LOC106601015 (ATP-citrate synthase), Salmo salar

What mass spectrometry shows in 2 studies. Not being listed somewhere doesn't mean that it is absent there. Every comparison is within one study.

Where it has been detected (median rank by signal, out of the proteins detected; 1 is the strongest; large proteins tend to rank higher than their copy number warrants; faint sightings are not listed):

* medulla oblongata | #220 of 9100 (1 study)
* optic tectum | #310 of 9400 (1 study)
* pituitary gland | #380 of 9400 (1 study)
* telencephalon | #530 of 9700 (1 study)
* cerebellum | #610 of 9300 (1 study)
* skin mucus | #470 of 860 (1 study)